**TNFSF8 – Tumor necrosis factor ligand superfamily member 8, Homo sapiens [P32971]**

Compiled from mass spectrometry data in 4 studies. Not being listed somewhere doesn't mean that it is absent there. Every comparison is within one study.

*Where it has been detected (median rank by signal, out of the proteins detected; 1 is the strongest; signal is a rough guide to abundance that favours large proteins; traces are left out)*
T cells	no. 2700 of 4000 (1 study)
CD4+ T cells	no. 4400 of 7700 (1 study)

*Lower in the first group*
10 µM TBBPS vs DMSO (4 days) [in vitro differentiated human SGBS adipocytes]: 1.8× (n=4)
10 µM TBBPS vs DMSO (8 days) [in vitro differentiated human SGBS adipocytes]: 2.1× (n=4)
10 µM TCBPS vs DMSO (8 days) [in vitro differentiated human SGBS adipocytes]: 2.4× (n=4)

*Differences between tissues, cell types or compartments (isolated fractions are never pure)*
membrane/organelle fraction vs cytosol, resting cells [Homo sapiens CD4+ T cells]: 2.7× higher (n=3)